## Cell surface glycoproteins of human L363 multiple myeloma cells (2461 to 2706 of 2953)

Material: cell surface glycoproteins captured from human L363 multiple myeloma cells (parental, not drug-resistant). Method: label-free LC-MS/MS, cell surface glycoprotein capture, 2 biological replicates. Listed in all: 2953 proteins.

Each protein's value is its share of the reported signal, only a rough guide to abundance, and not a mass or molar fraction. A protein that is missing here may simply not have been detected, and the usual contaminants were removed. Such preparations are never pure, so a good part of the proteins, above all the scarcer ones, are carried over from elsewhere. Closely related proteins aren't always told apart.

2461. PRAF2 PRA1 family protein 2 [O60831]; 9.4 ppm
2462. MME Neprilysin [P08473]; 9.3 ppm
2463. LYPLA2 Acyl-protein thioesterase 2 [O95372]; 9.3 ppm
2464. CNOT2 CCR4-NOT transcription complex subunit 2 [Q9NZN8]; 9.2 ppm
2465. ZRANB2 Zinc finger Ran-binding domain-containing protein 2 [O95218]; 9.2 ppm
2466. SLC4A11 Solute carrier family 4 member 11 [Q8NBS3]; 9.2 ppm
2467. SLC29A2 Equilibrative nucleoside transporter 2 [Q14542]; 9.2 ppm
2468. RBM3 RNA-binding protein 3 [P98179]; 9.2 ppm
2469. WDR36 WD repeat-containing protein 36 [Q8NI36]; 9.2 ppm
2470. PRPF38B Pre-mRNA-splicing factor 38B [Q5VTL8]; 9.1 ppm
2471. SLC20A2 Sodium-dependent phosphate transporter 2 [Q08357]; 9.1 ppm
2472. DYNC1I2 Cytoplasmic dynein 1 intermediate chain 2 [Q13409]; 9.1 ppm
2473. MED1 Mediator of RNA polymerase II transcription subunit 1 [Q15648]; 9.1 ppm
2474. TMEM109 Voltage-gated monoatomic cation channel TMEM109 [Q9BVC6]; 9.1 ppm
2475. SP3 Transcription factor Sp3 [Q02447]; 9.1 ppm
2476. MAPK1 Mitogen-activated protein kinase 1 [P28482]; 9.1 ppm
2477. TLR7 Toll-like receptor 7 [Q9NYK1]; 9 ppm
2478. C1QBP Complement component 1 Q subcomponent-binding protein, mitochondrial [Q07021]; 9 ppm
2479. FAM111B Serine protease FAM111B [Q6SJ93]; 8.9 ppm
2480. ZC3H15 Zinc finger CCCH domain-containing protein 15 [Q8WU90]; 8.9 ppm
2481. KRI1 Protein KRI1 homolog [Q8N9T8]; 8.9 ppm
2482. BLM RecQ-like DNA helicase BLM [P54132]; 8.9 ppm
2483. TTI1 TELO2-interacting protein 1 homolog [O43156]; 8.9 ppm
2484. PAFAH1B1 Platelet-activating factor acetylhydrolase IB subunit beta [P43034]; 8.9 ppm
2485. ASPH Aspartyl/asparaginyl beta-hydroxylase [Q12797]; 8.9 ppm
2486. LARP4B La-related protein 4B [Q92615]; 8.8 ppm
2487. DLG1 Disks large homolog 1 [Q12959]; 8.8 ppm
2488. TUBB8 Tubulin beta-8 chain [Q3ZCM7]; 8.8 ppm
2489. BAZ2A Bromodomain adjacent to zinc finger domain protein 2A [Q9UIF9]; 8.8 ppm
2490. ITFG1 T-cell immunomodulatory protein [Q8TB96]; 8.8 ppm
2491. ZNF148 Zinc finger protein 148 [Q9UQR1]; 8.8 ppm
2492. ADGRL1 Adhesion G protein-coupled receptor L1 [O94910]; 8.7 ppm
2493. BLVRB Flavin reductase (NADPH) [P30043]; 8.7 ppm
2494. RASA4/RASA4B Ras GTPase-activating protein 4 [O43374]; 8.7 ppm
2495. SBDS Ribosome maturation protein SBDS [Q9Y3A5]; 8.7 ppm
2496. MPV17 Mitochondrial inner membrane protein Mpv17 [P39210]; 8.7 ppm
2497. MED14 Mediator of RNA polymerase II transcription subunit 14 [O60244]; 8.7 ppm
2498. CMSS1 Protein CMSS1 [Q9BQ75]; 8.6 ppm
2499. HDAC3 Histone deacetylase 3 [O15379]; 8.6 ppm
2500. ARAP1 Arf-GAP with Rho-GAP domain, ANK repeat and PH domain-containing protein 1 [Q96P48]; 8.6 ppm
2501. KCNQ5 Potassium voltage-gated channel subfamily KQT member 5 [Q9NR82]; 8.6 ppm
2502. TPBG Trophoblast glycoprotein [Q13641]; 8.6 ppm
2503. LYAR Cell growth-regulating nucleolar protein [Q9NX58]; 8.6 ppm
2504. CABLES1 CDK5 and ABL1 enzyme substrate 1 [Q8TDN4]; 8.6 ppm
2505. MOB1A/MOB1B MOB kinase activator 1A [Q9H8S9]; 8.5 ppm
2506. NOP53 Ribosome biogenesis protein NOP53 [Q9NZM5]; 8.5 ppm
2507. POFUT1 GDP-fucose protein O-fucosyltransferase 1 [Q9H488]; 8.5 ppm
2508. CISD2 CDGSH iron-sulfur domain-containing protein 2 [Q8N5K1]; 8.5 ppm
2509. PIK3R1 Phosphatidylinositol 3-kinase regulatory subunit alpha [P27986]; 8.5 ppm
2510. ARFGAP3 ADP-ribosylation factor GTPase-activating protein 3 [Q9NP61]; 8.4 ppm
2511. IRAG2 Inositol 1,4,5-triphosphate receptor associated 2 [Q12912]; 8.4 ppm
2512. RASA2 Ras GTPase-activating protein 2 [Q15283]; 8.4 ppm
2513. FIP1L1 Pre-mRNA 3'-end-processing factor FIP1 [Q6UN15]; 8.4 ppm
2514. SLC30A7 Zinc transporter 7 [Q8NEW0]; 8.4 ppm
2515. NDRG1 Protein NDRG1 [Q92597]; 8.4 ppm
2516. RELN Reelin [P78509]; 8.4 ppm
2517. SUGT1 Protein SGT1 homolog [Q9Y2Z0]; 8.4 ppm
2518. WDR12 Ribosome biogenesis protein WDR12 [Q9GZL7]; 8.3 ppm
2519. IMP4 U3 small nucleolar ribonucleoprotein protein IMP4 [Q96G21]; 8.3 ppm
2520. FAM171A2 Protein FAM171A2 [A8MVW0]; 8.3 ppm
2521. CDON Cell adhesion molecule-related/down-regulated by oncogenes [Q4KMG0]; 8.3 ppm
2522. IFIH1 Interferon-induced helicase C domain-containing protein 1 [Q9BYX4]; 8.3 ppm
2523. CNOT7 CCR4-NOT transcription complex subunit 7 [Q9UIV1]; 8.3 ppm
2524. THOC6 THO complex subunit 6 [Q86W42]; 8.2 ppm
2525. CYP51A1 Lanosterol 14-alpha demethylase [Q16850]; 8.2 ppm
2526. STK11IP Serine/threonine-protein kinase 11-interacting protein [Q8N1F8]; 8.2 ppm
2527. POLDIP3 Polymerase delta-interacting protein 3 [Q9BY77]; 8.2 ppm
2528. KPNA3 Importin subunit alpha-4 [O00505]; 8.1 ppm
2529. TRAPPC5 Trafficking protein particle complex subunit 5 [Q8IUR0]; 8.1 ppm
2530. STBD1 Starch-binding domain-containing protein 1 [O95210]; 8.1 ppm
2531. BABAM1 BRISC and BRCA1-A complex member 1 [Q9NWV8]; 8.1 ppm
2532. LTBP1 Latent-transforming growth factor beta-binding protein 1 [Q14766]; 8.1 ppm
2533. RAB33B Ras-related protein Rab-33B [Q9H082]; 8.1 ppm
2534. NOL8 Nucleolar protein 8 [Q76FK4]; 8.1 ppm
2535. HSDL2 Hydroxysteroid dehydrogenase-like protein 2 [Q6YN16]; 8 ppm
2536. TMEM209 Transmembrane protein 209 [Q96SK2]; 8 ppm
2537. FMR1 Fragile X messenger ribonucleoprotein 1 [Q06787]; 8 ppm
2538. KIF11 Kinesin-like protein KIF11 [P52732]; 8 ppm
2539. MRPS17 Small ribosomal subunit protein uS17m [Q9Y2R5]; 8 ppm
2540. TTC1 Tetratricopeptide repeat protein 1 [Q99614]; 8 ppm
2541. GAA Lysosomal alpha-glucosidase [P10253]; 8 ppm
2542. NUP35 Nucleoporin NUP35 [Q8NFH5]; 7.9 ppm
2543. TTC27 Tetratricopeptide repeat protein 27 [Q6P3X3]; 7.9 ppm
2544. CAPN7 Calpain-7 [Q9Y6W3]; 7.9 ppm
2545. SUPT4H1 Transcription elongation factor SPT4 [P63272]; 7.9 ppm
2546. TRIM71 E3 ubiquitin-protein ligase TRIM71 [Q2Q1W2]; 7.9 ppm
2547. CGAS Cyclic GMP-AMP synthase [Q8N884]; 7.9 ppm
2548. ATXN2 Ataxin-2 [Q99700]; 7.9 ppm
2549. NF1 Neurofibromin [P21359]; 7.9 ppm
2550. SCAF1 Splicing factor, arginine/serine-rich 19 [Q9H7N4]; 7.8 ppm
2551. ORMDL3 ORM1-like protein 3 [Q8N138]; 7.8 ppm
2552. BID BH3-interacting domain death agonist [P55957]; 7.8 ppm
2553. ERN1 Serine/threonine-protein kinase/endoribonuclease IRE1 [O75460]; 7.8 ppm
2554. ABRAXAS2 BRISC complex subunit Abraxas 2 [Q15018]; 7.8 ppm
2555. CARMIL2 Capping protein, Arp2/3 and myosin-I linker protein 2 [Q6F5E8]; 7.8 ppm
2556. MDC1 Mediator of DNA damage checkpoint protein 1 [Q14676]; 7.8 ppm
2557. RBBP6 E3 ubiquitin-protein ligase RBBP6 [Q7Z6E9]; 7.7 ppm
2558. GPHN Gephyrin [Q9NQX3]; 7.7 ppm
2559. RBM4/RBM4B RNA-binding protein 4 [Q9BWF3]; 7.7 ppm
2560. PPHLN1 Periphilin-1 [Q8NEY8]; 7.7 ppm
2561. BABAM2 BRISC and BRCA1-A complex member 2 [Q9NXR7]; 7.7 ppm
2562. TGFBR3 Transforming growth factor beta receptor type 3 [Q03167]; 7.7 ppm
2563. DCPS m7GpppX diphosphatase [Q96C86]; 7.7 ppm
2564. TM7SF3 Transmembrane 7 superfamily member 3 [Q9NS93]; 7.6 ppm
2565. ETHE1 Persulfide dioxygenase ETHE1, mitochondrial [O95571]; 7.6 ppm
2566. MRPL40 Large ribosomal subunit protein mL40 [Q9NQ50]; 7.6 ppm
2567. SNW1 SNW domain-containing protein 1 [Q13573]; 7.6 ppm
2568. MAGED2 Melanoma-associated antigen D2 [Q9UNF1]; 7.6 ppm
2569. ARFGAP2 ADP-ribosylation factor GTPase-activating protein 2 [Q8N6H7]; 7.6 ppm
2570. TTF2 Transcription termination factor 2 [Q9UNY4]; 7.6 ppm
2571. DHX33 ATP-dependent RNA helicase DHX33 [Q9H6R0]; 7.6 ppm
2572. ABT1 Activator of basal transcription 1 [Q9ULW3]; 7.5 ppm
2573. DPP9 Dipeptidyl peptidase 9 [Q86TI2]; 7.5 ppm
2574. RBM26 RNA-binding protein 26 [Q5T8P6]; 7.5 ppm
2575. B4GALT7 Beta-1,4-galactosyltransferase 7 [Q9UBV7]; 7.5 ppm
2576. DCAF1 DDB1- and CUL4-associated factor 1 [Q9Y4B6]; 7.4 ppm
2577. ITGA6 Integrin alpha-6 [P23229]; 7.4 ppm
2578. ELMOD2 ELMO domain-containing protein 2 [Q8IZ81]; 7.4 ppm
2579. GALNT10 Polypeptide N-acetylgalactosaminyltransferase 10 [Q86SR1]; 7.4 ppm
2580. APPL1 DCC-interacting protein 13-alpha [Q9UKG1]; 7.4 ppm
2581. GADD45GIP1 Large ribosomal subunit protein mL64 [Q8TAE8]; 7.4 ppm
2582. SSB Lupus La protein [P05455]; 7.4 ppm
2583. PHC3 Polyhomeotic-like protein 3 [Q8NDX5]; 7.4 ppm
2584. NOP16 Nucleolar protein 16 [Q9Y3C1]; 7.4 ppm
2585. VKORC1L1 Vitamin K epoxide reductase complex subunit 1-like protein 1 [Q8N0U8]; 7.4 ppm
2586. RPA3 Replication protein A 14 kDa subunit [P35244]; 7.4 ppm
2587. COPS7B COP9 signalosome complex subunit 7b [Q9H9Q2]; 7.4 ppm
2588. GUF1 Translation factor GUF1, mitochondrial [Q8N442]; 7.3 ppm
2589. GOLGA7 Golgin subfamily A member 7 [Q7Z5G4]; 7.3 ppm
2590. KIF2C Kinesin-like protein KIF2C [Q99661]; 7.3 ppm
2591. CNNM2 Metal transporter CNNM2 [Q9H8M5]; 7.3 ppm
2592. CNPY3 Protein canopy homolog 3 [Q9BT09]; 7.2 ppm
2593. SMC6 Structural maintenance of chromosomes protein 6 [Q96SB8]; 7.2 ppm
2594. SDHD Succinate dehydrogenase [ubiquinone] cytochrome b small subunit, mitochondrial [O14521]; 7.2 ppm
2595. APLP2 Amyloid beta precursor like protein 2 [Q06481]; 7.2 ppm
2596. PLRG1 Pleiotropic regulator 1 [O43660]; 7.2 ppm
2597. BCCIP BRCA2 and CDKN1A-interacting protein [Q9P287]; 7.2 ppm
2598. PDLIM5 PDZ and LIM domain protein 5 [Q96HC4]; 7.1 ppm
2599. HEXA Beta-hexosaminidase subunit alpha [P06865]; 7.1 ppm
2600. EML3 Echinoderm microtubule-associated protein-like 3 [Q32P44]; 7.1 ppm
2601. TRAFD1 TRAF-type zinc finger domain-containing protein 1 [O14545]; 7.1 ppm
2602. VPS50 Syndetin [Q96JG6]; 7.1 ppm
2603. GCC1 GRIP and coiled-coil domain-containing protein 1 [Q96CN9]; 7.1 ppm
2604. CLYBL Citramalyl-CoA lyase, mitochondrial [Q8N0X4]; 7.1 ppm
2605. TTC17 Tetratricopeptide repeat protein 17 [Q96AE7]; 7.1 ppm
2606. ADCY7 Adenylate cyclase type 7 [P51828]; 7.1 ppm
2607. DHX8 ATP-dependent RNA helicase DHX8 [Q14562]; 7.1 ppm
2608. CARMIL1 F-actin-uncapping protein LRRC16A [Q5VZK9]; 7.1 ppm
2609. TMEM248 Transmembrane protein 248 [Q9NWD8]; 7 ppm
2610. SLC15A4 Solute carrier family 15 member 4 [Q8N697]; 7 ppm
2611. GPR180 Integral membrane protein GPR180 [Q86V85]; 7 ppm
2612. ZMYM3 Zinc finger MYM-type protein 3 [Q14202]; 6.9 ppm
2613. QPCTL Glutaminyl-peptide cyclotransferase-like protein [Q9NXS2]; 6.9 ppm
2614. PSMA2 Proteasome subunit alpha type-2 [P25787]; 6.9 ppm
2615. BCHE Cholinesterase [P06276]; 6.9 ppm
2616. LEO1 RNA polymerase-associated protein LEO1 [Q8WVC0]; 6.9 ppm
2617. WDR75 WD repeat-containing protein 75 [Q8IWA0]; 6.9 ppm
2618. NDST1 Bifunctional heparan sulfate N-deacetylase/N-sulfotransferase 1 [P52848]; 6.8 ppm
2619. COG7 Conserved oligomeric Golgi complex subunit 7 [P83436]; 6.8 ppm
2620. LRRFIP1 Leucine-rich repeat flightless-interacting protein 1 [Q32MZ4]; 6.8 ppm
2621. CSNK1G2/CSNK1G3/CSNK1G1 Casein kinase I isoform gamma-2 [P78368]; 6.8 ppm
2622. CNOT11 CCR4-NOT transcription complex subunit 11 [Q9UKZ1]; 6.7 ppm
2623. SYVN1 E3 ubiquitin-protein ligase synoviolin [Q86TM6]; 6.7 ppm
2624. ZNF622 Cytoplasmic 60S subunit biogenesis factor ZNF622 [Q969S3]; 6.7 ppm
2625. PLK1 Serine/threonine-protein kinase PLK1 [P53350]; 6.6 ppm
2626. EIF2AK2 Interferon-induced, double-stranded RNA-activated protein kinase [P19525]; 6.6 ppm
2627. BPTF Nucleosome-remodeling factor subunit BPTF [Q12830]; 6.6 ppm
2628. SLC25A25 Mitochondrial adenyl nucleotide antiporter SLC25A25 [Q6KCM7]; 6.6 ppm
2629. COX15 Heme A synthase COX15 [Q7KZN9]; 6.6 ppm
2630. MDH1 Malate dehydrogenase, cytoplasmic [P40925]; 6.6 ppm
2631. RBFOX2/RBFOX1/RBFOX3 RNA binding protein fox-1 homolog 2 [O43251]; 6.5 ppm
2632. MRPS10 Small ribosomal subunit protein uS10m [P82664]; 6.5 ppm
2633. ACACB Acetyl-CoA carboxylase 2 [O00763]; 6.5 ppm
2634. ZNF687 Zinc finger protein 687 [Q8N1G0]; 6.5 ppm
2635. CARS1 Cysteine--tRNA ligase, cytoplasmic [P49589]; 6.4 ppm
2636. LANCL1 Glutathione S-transferase LANCL1 [O43813]; 6.4 ppm
2637. SLU7 Pre-mRNA-splicing factor SLU7 [O95391]; 6.4 ppm
2638. ARID3B AT-rich interactive domain-containing protein 3B [Q8IVW6]; 6.4 ppm
2639. MANEA Glycoprotein endo-alpha-1,2-mannosidase [Q5SRI9]; 6.4 ppm
2640. VPS8 Vacuolar protein sorting-associated protein 8 homolog [Q8N3P4]; 6.4 ppm
2641. SLC12A9 Solute carrier family 12 member 9 [Q9BXP2]; 6.3 ppm
2642. PRKAA1 5'-AMP-activated protein kinase catalytic subunit alpha-1 [Q13131]; 6.3 ppm
2643. NRBP1 Nuclear receptor-binding protein [Q9UHY1]; 6.3 ppm
2644. ASS1 Argininosuccinate synthase [P00966]; 6.3 ppm
2645. TRADD Tumor necrosis factor receptor type 1-associated DEATH domain protein [Q15628]; 6.3 ppm
2646. WDR70 WD repeat-containing protein 70 [Q9NW82]; 6.3 ppm
2647. RING1 E3 ubiquitin-protein ligase RING1 [Q06587]; 6.2 ppm
2648. NTRK2 BDNF/NT-3 growth factors receptor [Q16620]; 6.2 ppm
2649. SMARCB1 SWI/SNF-related matrix-associated actin-dependent regulator of chromatin subfamily B member 1 [Q12824]; 6.2 ppm
2650. ST3GAL6 Type 2 lactosamine alpha-2,3-sialyltransferase [Q9Y274]; 6.2 ppm
2651. RABGGTA Geranylgeranyl transferase type-2 subunit alpha [Q92696]; 6.2 ppm
2652. DCP1A mRNA-decapping enzyme 1A [Q9NPI6]; 6.1 ppm
2653. ELP3 Elongator complex protein 3 [Q9H9T3]; 6.1 ppm
2654. SAMD9 Sterile alpha motif domain-containing protein 9 [Q5K651]; 6.1 ppm
2655. VPS18 Vacuolar protein sorting-associated protein 18 homolog [Q9P253]; 6.1 ppm
2656. NACC1 Nucleus accumbens-associated protein 1 [Q96RE7]; 6.1 ppm
2657. SETD2 Histone-lysine N-methyltransferase SETD2 [Q9BYW2]; 6 ppm
2658. PLXND1 Plexin-D1 [Q9Y4D7]; 6 ppm
2659. CD4 T-cell surface glycoprotein CD4 [P01730]; 6 ppm
2660. RSBN1L Lysine-specific demethylase RSBN1L [Q6PCB5]; 6 ppm
2661. ITM2A Integral membrane protein 2A [O43736]; 5.9 ppm
2662. MTO1 5-taurinomethyluridine-[tRNA] synthase subunit MTO1, mitochondrial [Q9Y2Z2]; 5.9 ppm
2663. POMK Protein O-mannose kinase [Q9H5K3]; 5.9 ppm
2664. MPHOSPH8 M-phase phosphoprotein 8 [Q99549]; 5.9 ppm
2665. RABGAP1 Rab GTPase-activating protein 1 [Q9Y3P9]; 5.9 ppm
2666. DPF2 Zinc finger protein ubi-d4 [Q92785]; 5.8 ppm
2667. FLYWCH1 FLYWCH-type zinc finger-containing protein 1 [Q4VC44]; 5.8 ppm
2668. PIK3C3 Phosphatidylinositol 3-kinase catalytic subunit type 3 [Q8NEB9]; 5.8 ppm
2669. ETFDH Electron transfer flavoprotein-ubiquinone oxidoreductase, mitochondrial [Q16134]; 5.8 ppm
2670. ISCU Iron-sulfur cluster assembly enzyme ISCU [Q9H1K1]; 5.7 ppm
2671. DHX16 Pre-mRNA-splicing factor ATP-dependent RNA helicase DHX16 [O60231]; 5.7 ppm
2672. RRP1 Ribosomal RNA processing protein 1 homolog A [P56182]; 5.7 ppm
2673. CHMP5 Charged multivesicular body protein 5 [Q9NZZ3]; 5.7 ppm
2674. PPP1R7 Protein phosphatase 1 regulatory subunit 7 [Q15435]; 5.7 ppm
2675. RIF1 Telomere-associated protein RIF1 [Q5UIP0]; 5.7 ppm
2676. VPS36 Vacuolar protein-sorting-associated protein 36 [Q86VN1]; 5.7 ppm
2677. CSTB Cystatin-B [P04080]; 5.7 ppm
2678. TUBGCP6 Gamma-tubulin complex component 6 [Q96RT7]; 5.6 ppm
2679. ZNF22 Zinc finger protein 22 [P17026]; 5.6 ppm
2680. GTF3C3 General transcription factor 3C polypeptide 3 [Q9Y5Q9]; 5.6 ppm
2681. KLC1/KLC2 Kinesin light chain 1 [Q07866]; 5.6 ppm
2682. MFSD8 Major facilitator superfamily domain-containing protein 8 [Q8NHS3]; 5.6 ppm
2683. IK Protein Red [Q13123]; 5.6 ppm
2684. ST3GAL1 CMP-N-acetylneuraminate-beta-galactosamide-alpha-2,3-sialyltransferase 1 [Q11201]; 5.6 ppm
2685. HK1 Hexokinase-1 [P19367]; 5.6 ppm
2686. PUM3 Pumilio homolog 3 [Q15397]; 5.6 ppm
2687. TMED1 Transmembrane emp24 domain-containing protein 1 [Q13445]; 5.6 ppm
2688. TYMP Thymidine phosphorylase [P19971]; 5.6 ppm
2689. PISD Phosphatidylserine decarboxylase proenzyme, mitochondrial [Q9UG56]; 5.5 ppm
2690. GFM2 Ribosome-releasing factor 2, mitochondrial [Q969S9]; 5.5 ppm
2691. AK6 Adenylate kinase isoenzyme 6 [Q9Y3D8]; 5.5 ppm
2692. SV2A Synaptic vesicle glycoprotein 2A [Q7L0J3]; 5.5 ppm
2693. AFG2B ATPase family gene 2 protein homolog B [Q9BVQ7]; 5.5 ppm
2694. EFNA1 Ephrin-A1 [P20827]; 5.5 ppm
2695. RUNX3 Runt-related transcription factor 3 [Q13761]; 5.5 ppm
2696. DMXL1 DmX-like protein 1 [Q9Y485]; 5.5 ppm
2697. SPATS2L SPATS2-like protein [Q9NUQ6]; 5.4 ppm
2698. CDH17 Cadherin-17 [Q12864]; 5.4 ppm
2699. SETD1A Histone-lysine N-methyltransferase SETD1A [O15047]; 5.4 ppm
2700. RAB39B Ras-related protein Rab-39B [Q96DA2]; 5.4 ppm
2701. GNL1 Guanine nucleotide-binding protein-like 1 [P36915]; 5.4 ppm
2702. TMEM245 Transmembrane protein 245 [Q9H330]; 5.4 ppm
2703. TENT2 Poly(A) RNA polymerase GLD2 [Q6PIY7]; 5.4 ppm
2704. PAPSS1 Bifunctional 3'-phosphoadenosine 5'-phosphosulfate synthase 1 [O43252]; 5.4 ppm
2705. TMUB1 Transmembrane and ubiquitin-like domain-containing protein 1 [Q9BVT8]; 5.4 ppm
2706. ADPGK ADP-dependent glucokinase [Q9BRR6]; 5.3 ppm